TENA_E (Probable bifunctional TENA-E protein), Glycine max

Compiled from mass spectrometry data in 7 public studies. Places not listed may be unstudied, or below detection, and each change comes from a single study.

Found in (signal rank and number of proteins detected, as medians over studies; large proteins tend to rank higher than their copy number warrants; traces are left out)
• alternative protein food: rank 49 of 4300 (1 study)
• seed: rank 40 of 1800 (2 studies, 36 to 45)
• radicle: rank 68 of 3100 (1 study)
• miso (microbial community with Glycine max): rank 74 of 1200 (1 study)
• tofu: rank 89 of 1300 (1 study)
• root: rank 220 of 5500 (1 study)
• tempeh (microbial community with Glycine max): rank 170 of 1100 (1 study)
• soy milk: rank 89 of 160 (1 study)

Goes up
• roots including hypocotyl of 4-day-old soybean seedlings, cultivar Enrei | flooding (2 days) vs non-flooded, in wild type | 1.6-fold (n=3)